**zona pellucida glycoprotein 2.3 precursor (NP_001118072.1) in Oncorhynchus mykiss**

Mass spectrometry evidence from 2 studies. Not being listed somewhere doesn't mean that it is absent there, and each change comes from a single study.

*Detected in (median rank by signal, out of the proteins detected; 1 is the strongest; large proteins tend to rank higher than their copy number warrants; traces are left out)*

* coelomic fluid  no. 18 of 430 (1 study)
* alevin  no. 1000 of 2300 (1 study)

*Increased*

* 17α-ethinylestradiol (higher level) vs DMSO solvent control [whole-body alevins of rainbow trout]: 2.7-fold (n=3)